VIL1 – Villin-1 in Sus scrofa [F1SRY3]

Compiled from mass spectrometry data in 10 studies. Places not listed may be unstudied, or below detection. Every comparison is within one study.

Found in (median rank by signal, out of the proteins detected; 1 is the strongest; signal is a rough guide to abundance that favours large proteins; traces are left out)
jejunum; rank 11 of 3500 (1 study)
ileum; rank 32 of 3300 (1 study)
jejunum; rank 35 of 1300 (1 study)
stomach pylorus; rank 65 of 3000 (1 study)
duodenum; rank 74 of 3500 (1 study)
kidney; rank 92 of 3300 (1 study)
distal colon; rank 140 of 3200 (1 study)
jejunum (Sus scrofa domesticus with Porcine epidemic diarrhea virus); rank 89 of 1300 (1 study)
cecum; rank 170 of 3500 (1 study)
pancreas; rank 240 of 6500 (2 studies, 180 to 290)
proximal colon; rank 240 of 3500 (1 study)
stomach fundus; rank 300 of 2400 (1 study)
liver; rank 970 of 5600 (1 study)
pancreatic ductal organoids; rank 1700 of 8300 (1 study)
glomerulus; rank 820 of 1400 (1 study)

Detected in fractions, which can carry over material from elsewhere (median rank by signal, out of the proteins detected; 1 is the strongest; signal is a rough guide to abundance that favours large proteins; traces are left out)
kidney, cytosol; rank 180 of 1600 (1 study)

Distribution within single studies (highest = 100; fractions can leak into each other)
jejunum 100, distal colon 57, proximal colon 53

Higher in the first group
liver microsomes of Göttingen minipigs | gestational day 108 vs adult | 7x (n=4)

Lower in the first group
jejunum of 7-day-old piglets | PEDV infection vs uninfected control | 2.8x (n=7)

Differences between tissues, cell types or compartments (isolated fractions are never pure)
gastrointestinal mucus of adult pig | jejunum vs proximal colon | 1.9x higher (n=3)